== MGAL_10B088256 – Large ribosomal subunit protein uL11 in Mytilus galloprovincialis ==

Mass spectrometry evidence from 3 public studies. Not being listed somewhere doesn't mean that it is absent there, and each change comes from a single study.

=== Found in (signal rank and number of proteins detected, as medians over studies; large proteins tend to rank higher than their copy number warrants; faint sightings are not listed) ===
• oocytes: #200 of 2700 (1 study)
• hemocytes: #230 of 1100 (1 study)
• gill: #540 of 3600 (1 study)